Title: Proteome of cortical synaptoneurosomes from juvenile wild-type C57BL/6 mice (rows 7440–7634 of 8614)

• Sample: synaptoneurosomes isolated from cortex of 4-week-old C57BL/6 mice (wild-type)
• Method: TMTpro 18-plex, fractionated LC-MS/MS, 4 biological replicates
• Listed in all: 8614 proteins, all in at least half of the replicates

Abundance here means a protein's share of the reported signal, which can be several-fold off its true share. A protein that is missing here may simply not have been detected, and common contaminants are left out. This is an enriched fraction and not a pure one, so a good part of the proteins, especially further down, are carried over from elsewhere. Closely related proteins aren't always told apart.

Zfyve21 (Zinc finger FYVE domain-containing protein 21): 6.4 ppm, usual location: cell junction and focal adhesion; Map2k3 (Dual specificity mitogen-activated protein kinase kinase 3): 6.4 ppm; Vwa5b2 (von Willebrand factor A domain-containing protein 5B2): 6.4 ppm; Ecd (Protein ecdysoneless homolog): 6.4 ppm, usual location: cytoplasm and nucleus; Sidt2 (SID1 transmembrane family member 2): 6.4 ppm, usual location: lysosome and cell membrane; Selplg (P-selectin glycoprotein ligand 1): 6.4 ppm, usual location: cell membrane; Slc35d3 (Solute carrier family 35 member D3): 6.4 ppm, usual location: cytoplasmic vesicle and secretory vesicle; Arg2 (Arginase-2, mitochondrial): 6.4 ppm, usual location: mitochondrion; Q3TQI7 (Splicing factor C9orf78 homolog): 6.4 ppm, usual location: nucleus and chromosome; Bod1 (Biorientation of chromosomes in cell division protein 1): 6.4 ppm, usual location: cytoplasm and cytoskeleton; Impa2 (Inositol monophosphatase 2): 6.4 ppm, usual location: cytoplasm; Tspoap1 (Peripheral-type benzodiazepine receptor-associated protein 1): 6.4 ppm, usual location: cytoplasm and mitochondrion; Sde2 (Splicing regulator SDE2): 6.4 ppm, usual location: nucleus and cytoplasm; Irf2bp2 (Interferon regulatory factor 2-binding protein 2): 6.4 ppm, usual location: cytoplasm and nucleus; Amigo2 (Amphoterin-induced protein 2): 6.4 ppm, usual location: cell membrane and nucleus; Gtpbp2 (GTP-binding protein 2): 6.3 ppm; Nrg3 (Pro-neuregulin-3, membrane-bound isoform): 6.3 ppm, usual location: cell membrane and secreted; Q8BGK9 (Uncharacterized protein C3orf18 homolog): 6.3 ppm, usual location: membrane; Scd2/Scd3/Scd1 (Stearoyl-CoA desaturase 2): 6.3 ppm, usual location: endoplasmic reticulum and microsome membrane; Antkmt (Adenine nucleotide translocase lysine N-methyltransferase): 6.3 ppm, usual location: mitochondrion; Zc3h12b (Zinc finger CCCH-type containing 12B): 6.3 ppm; Fam193a (Protein FAM193A): 6.3 ppm; Nfia (Nuclear factor 1 A-type): 6.3 ppm, usual location: nucleus; Phyhd1 (Phytanoyl-CoA dioxygenase domain-containing protein 1): 6.3 ppm; Togaram1 (TOG array regulator of axonemal microtubules protein 1): 6.3 ppm, usual location: cell projection and cilium; Nuak1 (NUAK family SNF1-like kinase 1): 6.3 ppm, usual location: nucleus and cytoplasm.
Rnf10 (E3 ubiquitin-protein ligase RNF10): 6.3 ppm, usual location: cytoplasm and nucleus; Mettl3 (N(6)-adenosine-methyltransferase catalytic subunit METTL3): 6.3 ppm, usual location: nucleus and cytoplasm; Selenow (Selenoprotein W): 6.3 ppm, usual location: cytoplasm; Sdhaf3 (Succinate dehydrogenase assembly factor 3, mitochondrial): 6.3 ppm, usual location: mitochondrion; Tepsin (AP-4 complex accessory subunit Tepsin): 6.3 ppm, usual location: Golgi and cytoplasmic vesicle; Cav2 (Caveolin-2): 6.3 ppm, found in 2 of 4, usual location: nucleus and cytoplasm; Med30 (Mediator of RNA polymerase II transcription subunit 30): 6.3 ppm, usual location: nucleus; Aar2 (Protein AAR2 homolog): 6.3 ppm; Gtpbp3 (5-taurinomethyluridine-[tRNA] synthase subunit GTPB3, mitochondrial): 6.3 ppm, usual location: mitochondrion; Neu3 (Sialidase-3): 6.3 ppm, usual location: cell membrane and membrane; Cwc25 (Pre-mRNA-splicing factor CWC25 homolog): 6.3 ppm, usual location: nucleus; Nbr1 (Next to BRCA1 gene 1 protein): 6.2 ppm, usual location: cytoplasm and cytoplasmic vesicle; Arfrp1 (ADP-ribosylation factor-related protein 1): 6.2 ppm, usual location: Golgi; Exosc5 (Exosome complex component RRP46): 6.2 ppm, usual location: nucleus and nucleolus; Ttc9c (Tetratricopeptide repeat protein 9C): 6.2 ppm; Gtpbp8 (GTP-binding protein 8): 6.2 ppm; Dda1 (DET1- and DDB1-associated protein 1): 6.2 ppm; Cdkn2c (Cyclin-dependent kinase 4 inhibitor C): 6.2 ppm; Tmem130 (Transmembrane protein 130): 6.2 ppm, usual location: Golgi; Capg (Macrophage-capping protein): 6.2 ppm, usual location: nucleus and cytoplasm; Cbx6 (Chromobox protein homolog 6): 6.2 ppm, found in 2 of 4, usual location: nucleus and chromosome; Gm20441 (glutathione transferase): 6.2 ppm; Eid2 (EP300-interacting inhibitor of differentiation 2): 6.2 ppm, usual location: nucleus; Rbms1/Rbms3 (RNA-binding motif, single-stranded-interacting protein 1): 6.2 ppm, usual location: nucleus; Slc30a7 (Zinc transporter 7): 6.2 ppm, usual location: Golgi and cytoplasmic vesicle; Dvl2 (Segment polarity protein dishevelled homolog DVL-2): 6.2 ppm, usual location: cell membrane and cytoplasm.
Parm1 (Prostate androgen-regulated mucin-like protein 1 homolog): 6.2 ppm, usual location: cell membrane and Golgi; Shisa4 (Protein shisa-4): 6.2 ppm, usual location: membrane; Sumf2 (Inactive C-alpha-formylglycine-generating enzyme 2): 6.1 ppm, usual location: endoplasmic reticulum; Vav2 (Guanine nucleotide exchange factor VAV2): 6.1 ppm; Zgpat (Zinc finger CCCH-type with G patch domain-containing protein): 6.1 ppm, usual location: nucleus; Serpinf1 (Pigment epithelium-derived factor): 6.1 ppm, usual location: secreted and melanosome; Noc4l (Nucleolar complex protein 4 homolog): 6.1 ppm, usual location: nucleus and nucleolus; Fam8a1 (Family with sequence similarity 8, member A1): 6.1 ppm; Cd55/Cd55b (Complement decay-accelerating factor, GPI-anchored): 6.1 ppm, usual location: cell membrane; Ythdf2 (YTH domain-containing family protein 2): 6.1 ppm, usual location: cytoplasm and cytosol; Kcnj9 (G protein-activated inward rectifier potassium channel 3): 6.1 ppm, usual location: membrane; Ypel5 (Protein yippee-like 5): 6.1 ppm, usual location: nucleus and cytoplasm; Malsu1 (Mitochondrial assembly of ribosomal large subunit protein 1): 6.1 ppm, usual location: mitochondrion; Mgat3 (Beta-1,4-mannosyl-glycoprotein 4-beta-N-acetylglucosaminyltransferase): 6.1 ppm, usual location: Golgi; Ess2 (Splicing factor ESS-2 homolog): 6.1 ppm, usual location: nucleus; Tent4b (Terminal nucleotidyltransferase 4B): 6.1 ppm, usual location: nucleus and nucleolus; Mpdu1 (Mannose-P-dolichol utilization defect 1 protein): 6.1 ppm, usual location: membrane; Fcgr1 (High affinity immunoglobulin gamma Fc receptor I): 6.1 ppm, usual location: cell membrane; Klhl36 (Kelch-like protein 36): 6.1 ppm; Vhl (von Hippel-Lindau disease tumor suppressor): 6.1 ppm, usual location: cytoplasm and cell membrane; Gtpbp10 (GTP-binding protein 10): 6.1 ppm, usual location: nucleus and nucleolus; Sgf29 (SAGA-associated factor 29): 6.1 ppm, found in 2 of 4, usual location: nucleus; Pibf1 (Progesterone immunomodulatory binding factor 1): 6.1 ppm, found in 2 of 4; Mfsd3 (Major facilitator superfamily domain-containing protein 3): 6.1 ppm, usual location: membrane; Mfap3 (Microfibril-associated glycoprotein 3): 6 ppm, found in 2 of 4, usual location: cell membrane; Zfp362 (Zinc finger protein 362): 6 ppm.
Wdfy2 (WD repeat and FYVE domain-containing protein 2): 6 ppm, usual location: endosome and early endosome; Fam135a (Protein FAM135A): 6 ppm; Pcdhga7 (Protocadherin gamma subfamily A, 7): 6 ppm; Grb14 (Growth factor receptor-bound protein 14): 6 ppm, usual location: cytoplasm and endosome membrane; Znf740 (Zinc finger protein 740): 6 ppm, found in 2 of 4, usual location: nucleus; Lypd6 (Ly6/PLAUR domain-containing protein 6): 6 ppm, usual location: secreted and cytoplasm; Dusp12 (Dual specificity protein phosphatase 12): 6 ppm, found in 2 of 4, usual location: nucleus and cytoplasm; Ccser1 (Serine-rich coiled-coil domain-containing protein 1): 6 ppm; Tsc22d4 (TSC22 domain family protein 4): 6 ppm, usual location: nucleus and cytoplasm; Slc1a6 (Excitatory amino acid transporter 4): 6 ppm, usual location: cell membrane; Slco1a4 (Solute carrier organic anion transporter family member 1A4): 6 ppm, usual location: cell membrane; Cyhr1 (Cysteine and histidine-rich protein 1): 6 ppm; Cgn (Cingulin): 6 ppm, usual location: cell junction and tight junction; Igfbp4 (Insulin-like growth factor-binding protein 4): 6 ppm, usual location: secreted; Rnf149 (E3 ubiquitin-protein ligase RNF149): 6 ppm, usual location: membrane; Mrpl42 (Large ribosomal subunit protein mL42): 6 ppm, usual location: mitochondrion; Rrm1 (Ribonucleoside-diphosphate reductase large subunit): 6 ppm, usual location: cytoplasm; Trir (Telomerase RNA component interacting RNase): 6 ppm; Hectd2 (Probable E3 ubiquitin-protein ligase HECTD2): 6 ppm; Lmbr1 (Limb region 1 protein): 6 ppm, usual location: membrane; Oprm1 (Mu-type opioid receptor): 5.9 ppm, usual location: cell membrane and cell projection; Bst2 (Bone marrow stromal antigen 2): 5.9 ppm, found in 2 of 4, usual location: Golgi and cell membrane; Nol11 (Nucleolar protein 11): 5.9 ppm, usual location: nucleus and nucleolus; Ints4 (Integrator complex subunit 4): 5.9 ppm, usual location: nucleus and cytoplasm; G6pc3 (Glucose-6-phosphatase 3): 5.9 ppm, usual location: endoplasmic reticulum; Usb1 (U6 snRNA phosphodiesterase 1): 5.9 ppm, usual location: nucleus.
Pnoc (Prepronociceptin): 5.9 ppm, usual location: secreted; Gvin1 (Interferon-induced very large GTPase 1): 5.9 ppm, usual location: cytoplasm and cytosol; Utp6 (U3 small nucleolar RNA-associated protein 6 homolog): 5.9 ppm, usual location: nucleus and nucleolus; Rpp14 (Hydroxyacyl-thioester dehydratase type 2): 5.9 ppm; Zbtb16 (Zinc finger and BTB domain containing 16): 5.9 ppm; Gramd2b (GRAM domain-containing protein 2B): 5.9 ppm; Ddx39a (ATP-dependent RNA helicase DDX39A): 5.9 ppm, found in 2 of 4, usual location: nucleus and cytoplasm; Znf668 (Zinc finger protein 668): 5.9 ppm, usual location: nucleus; Brd8 (Bromodomain-containing protein 8): 5.8 ppm, usual location: nucleus; Ptov1 (Prostate tumor-overexpressed gene 1 protein homolog): 5.8 ppm, usual location: cytoplasm and nucleus; Spock3 (Testican-3): 5.8 ppm, usual location: secreted and extracellular space; Vps54 (Vacuolar protein sorting-associated protein 54): 5.8 ppm, usual location: Golgi and membrane; Lig3 (DNA ligase 3): 5.8 ppm, usual location: nucleus; Dpm3 (Dolichol-phosphate mannosyltransferase subunit 3): 5.8 ppm, usual location: endoplasmic reticulum; Ndst1 (Bifunctional heparan sulfate N-deacetylase/N-sulfotransferase 1): 5.8 ppm, found in 2 of 4, usual location: Golgi; Klhdc2 (Kelch domain-containing protein 2): 5.8 ppm, usual location: nucleus; Pm20d1 (N-fatty-acyl-amino acid synthase/hydrolase PM20D1): 5.8 ppm, usual location: secreted; Tbpl1 (TATA box-binding protein-like 1): 5.8 ppm, usual location: cytoplasm and nucleus; Bgn (Biglycan): 5.8 ppm, usual location: secreted and extracellular space; Mpv17l2 (Mpv17-like protein 2): 5.8 ppm, usual location: membrane and mitochondrion; Klhl20 (Kelch-like protein 20): 5.8 ppm, usual location: cytoplasm and perinuclear region; Ints12 (Integrator complex subunit 12): 5.8 ppm, usual location: nucleus; Pus1 (Pseudouridylate synthase 1 homolog): 5.8 ppm, found in 2 of 4, usual location: nucleus and cytoplasm; Zcrb1 (Zinc finger CCHC-type and RNA-binding motif-containing protein 1): 5.8 ppm, usual location: nucleus and nucleoplasm; Fmc1 (Protein FMC1 homolog): 5.7 ppm, found in 2 of 4, usual location: mitochondrion; Slc30a6 (Zinc transporter 6): 5.7 ppm, usual location: Golgi.
Mcrs1 (Microspherule protein 1): 5.7 ppm, usual location: nucleus and nucleolus; Tbc1d12 (TBC1 domain family member 12): 5.7 ppm, usual location: endosome; Smarcd2 (SWI/SNF-related matrix-associated actin-dependent regulator of chromatin subfamily D member 2): 5.7 ppm, found in 2 of 4, usual location: nucleus; Ssr3 (Translocon-associated protein subunit gamma): 5.7 ppm, usual location: endoplasmic reticulum; Nhlrc3 (NHL repeat-containing protein 3): 5.7 ppm; Lratd1 (Protein LRATD1): 5.7 ppm, usual location: cytoplasm; Ankrd45 (Ankyrin repeat domain-containing protein 45): 5.7 ppm, usual location: cytoplasm and midbody; Slain1 (SLAIN motif-containing protein 1): 5.7 ppm, usual location: cytoplasm and cytoskeleton; Nol4 (Nucleolar protein 4): 5.7 ppm, usual location: nucleus and nucleolus; Pcdhb21 (Protocadherin beta 21): 5.7 ppm; Pcdhga4 (Protocadherin gamma-A4): 5.7 ppm, found in 2 of 4, usual location: cell membrane; Manbal (Protein MANBAL): 5.7 ppm, usual location: membrane; Rigi (Antiviral innate immune response receptor RIG-I): 5.7 ppm, usual location: cytoplasm and cell projection; Foxp1 (Forkhead box protein P1): 5.7 ppm, usual location: nucleus; Med16 (Mediator of RNA polymerase II transcription subunit 16): 5.7 ppm, usual location: nucleus; Pou6f1 (POU domain, class 6, transcription factor 1): 5.7 ppm, usual location: nucleus; Tpk1 (Thiamine pyrophosphokinase 1): 5.7 ppm; Fam114a1 (Protein Noxp20): 5.7 ppm, usual location: cytoplasm; Tmem132c (Transmembrane protein 132C): 5.7 ppm, usual location: membrane; Copz2 (Coatomer subunit zeta-2): 5.6 ppm, usual location: cytoplasm and cytosol; Hltf (Helicase-like transcription factor): 5.6 ppm, usual location: cytoplasm and nucleus; Efcab14 (EF-hand calcium-binding domain-containing protein 14): 5.6 ppm; F2 (Prothrombin): 5.6 ppm; Zcchc8 (Zinc finger CCHC domain-containing protein 8): 5.6 ppm, usual location: nucleus and nucleoplasm; Hpgds (Hematopoietic prostaglandin D synthase): 5.6 ppm, usual location: cytoplasm; Def6 (Differentially expressed in FDCP 6): 5.6 ppm, usual location: cytoplasm and cell membrane.
Slc38a10 (Solute carrier family 38 member 10): 5.6 ppm, usual location: membrane; Stk11ip (Serine/threonine-protein kinase 11-interacting protein): 5.6 ppm, usual location: cytoplasm; Smad3 (Mothers against decapentaplegic homolog 3): 5.6 ppm, usual location: cytoplasm and nucleus; Znf280c (Zinc finger protein 280C): 5.6 ppm, usual location: nucleus; Kcnmb4 (Calcium-activated potassium channel subunit beta-4): 5.6 ppm, usual location: membrane; Klhl5 (Kelch-like 5): 5.6 ppm; Eml3 (Echinoderm microtubule-associated protein-like 3): 5.6 ppm, usual location: cytoplasm and cytoskeleton; Srebf2 (Sterol regulatory element-binding protein 2): 5.6 ppm, usual location: endoplasmic reticulum and Golgi; Atxn1l (Ataxin-1-like): 5.6 ppm, usual location: nucleus and cell projection; Erbb3 (Receptor tyrosine-protein kinase erbB-3): 5.6 ppm, usual location: membrane; Tram1 (Translocating chain-associated membrane protein 1): 5.6 ppm, usual location: endoplasmic reticulum; Tmem147 (BOS complex subunit TMEM147): 5.6 ppm, usual location: endoplasmic reticulum and nucleus; Grk5 (G protein-coupled receptor kinase 5): 5.6 ppm, usual location: cytoplasm and nucleus; Dcp1b (mRNA-decapping enzyme 1B): 5.6 ppm, usual location: cytoplasm and nucleus; Rel (Proto-oncogene c-Rel): 5.6 ppm, usual location: nucleus; Tro (Melanoma-associated antigen D1): 5.5 ppm; Nxt1 (NTF2-related export protein 1): 5.5 ppm, usual location: nucleus and cytoplasm; Ocln (Occludin): 5.5 ppm, usual location: cell membrane and cell junction; Arhgap42 (Rho GTPase-activating protein 42): 5.5 ppm; Txnip (Thioredoxin-interacting protein): 5.5 ppm, usual location: cytoplasm; Trpc3 (Short transient receptor potential channel 3): 5.5 ppm, found in 2 of 4, usual location: cell membrane; Suds3 (Sin3 histone deacetylase corepressor complex component SDS3): 5.5 ppm, usual location: nucleus; Cystm1 (Cysteine-rich and transmembrane domain-containing protein 1): 5.5 ppm, usual location: membrane; Crip1 (Cysteine-rich protein 1): 5.5 ppm; Tpst1 (Protein-tyrosine sulfotransferase 1): 5.5 ppm, usual location: Golgi; Vav1 (Proto-oncogene vav): 5.5 ppm.
Rnasel (2-5A-dependent ribonuclease): 5.5 ppm, usual location: cytoplasm and mitochondrion; Samd8 (Sphingomyelin synthase-related protein 1): 5.5 ppm, usual location: endoplasmic reticulum; Chchd5 (Coiled-coil-helix-coiled-coil-helix domain-containing protein 5): 5.5 ppm, usual location: mitochondrion; Ssh1 (Protein phosphatase Slingshot homolog 1): 5.5 ppm, usual location: cytoplasm and cytoskeleton; Dcaf10 (DDB1- and CUL4-associated factor 10): 5.5 ppm; Tbl3 (Transducin beta-like protein 3): 5.5 ppm, usual location: nucleus and nucleolus; Pik3cd (Phosphatidylinositol 4,5-bisphosphate 3-kinase catalytic subunit delta isoform): 5.5 ppm, usual location: cytoplasm; Smarcad1 (SWI/SNF-related matrix-associated actin-dependent regulator of chromatin subfamily A containing DEAD/H box 1): 5.5 ppm, found in 2 of 4, usual location: nucleus and chromosome; Atp7a (Copper-transporting ATPase 1): 5.5 ppm, usual location: Golgi and cell membrane; Med23 (Mediator of RNA polymerase II transcription subunit 23): 5.4 ppm, usual location: nucleus; Cby1 (Protein chibby homolog 1): 5.4 ppm, usual location: nucleus and cytoplasm; Polr1d (DNA-directed RNA polymerases I and III subunit RPAC2): 5.4 ppm, usual location: nucleus and nucleolus; Stxbp2 (Syntaxin-binding protein 2): 5.4 ppm.